# NCSTN (Nicastrin) in Canis lupus

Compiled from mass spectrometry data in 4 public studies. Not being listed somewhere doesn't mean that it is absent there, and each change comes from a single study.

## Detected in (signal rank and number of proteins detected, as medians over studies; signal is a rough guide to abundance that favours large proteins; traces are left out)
• endothelial colony-forming cells; no. 820 of 7200 (1 study)
• mammary tumor; no. 1200 of 2000 (1 study)

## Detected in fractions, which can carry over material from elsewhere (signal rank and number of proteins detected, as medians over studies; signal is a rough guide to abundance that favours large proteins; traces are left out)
• dog uterine stromal cells, extracellular vesicles; no. 200 of 2200 (1 study)

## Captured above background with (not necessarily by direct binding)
• claudin 14 pull-down vs GFP alone — anti-GFP pull-downs from MDCK-C7 cells expressing tagged human claudins or GFP — quantified only in Claudin 14 (n=4)
• claudin 5 pull-down vs GFP alone — anti-GFP pull-downs from MDCK-C7 cells expressing tagged human claudins or GFP — quantified only in Claudin 5 (n=4)